**Mus musculus Lrrc49 Leucine-rich repeat-containing protein 49**

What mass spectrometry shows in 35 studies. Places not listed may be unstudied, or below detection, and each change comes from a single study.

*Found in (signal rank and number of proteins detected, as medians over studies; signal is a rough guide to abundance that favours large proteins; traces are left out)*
embryonic cerebral cortex: no. 1300 of 5300 (1 study)
testis: no. 2400 of 8400 (3 studies, 1600 to 3900)
cortical cultures: no. 1900 of 4200 (1 study)
cortical neurons: no. 3000 of 7700 (2 studies, 1700 to 4200)
cortical cultures (Mus musculus with Human alphaherpesvirus 1): no. 2200 of 4100 (1 study)
round spermatids: no. 2800 of 6100 (2 studies, 2200 to 3500)
thalamus: no. 4100 of 8800 (1 study)
striatum: no. 3900 of 7700 (2 studies, 3800 to 3900)
retinal progenitor cells: no. 3200 of 4700 (1 study)
retina: no. 4100 of 7300 (1 study)
cerebral cortex: no. 4300 of 7600 (2 studies, 4200 to 4300)
cortical astrocytes: no. 4000 of 6500 (1 study)
hippocampus: no. 4300 of 7100 (4 studies, 1400 to 5300)
spinal cord stem cell cultures: no. 4600 of 7700 (1 study)
hippocampal neurons: no. 4700 of 8000 (1 study)
brain: no. 4600 of 7600 (7 studies, 2900 to 6000)
NSC-34 cells: no. 4300 of 6300 (1 study)
primary neurons: no. 5400 of 9200 (1 study)
MIN6 cells: no. 5200 of 8300 (1 study)
spermatocytes: no. 4800 of 7000 (1 study)
ML-1 cells: no. 4900 of 7100 (1 study)
embryo head: no. 5100 of 7400 (1 study)
liver: no. 6900 of 11000 (1 study)

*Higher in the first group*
E15.5 vs E14, in neocortex lysate of CD-1 mice: quantified only in E15.5 (n=3)
early pachytene vs zygotene spermatocytes, in sorted male germ cells from mouse testis: 2× (n=3)

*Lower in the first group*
DSS colitis day 80 vs healthy, in decellularized extracellular matrix of colon from mice: 2.2× (n=5)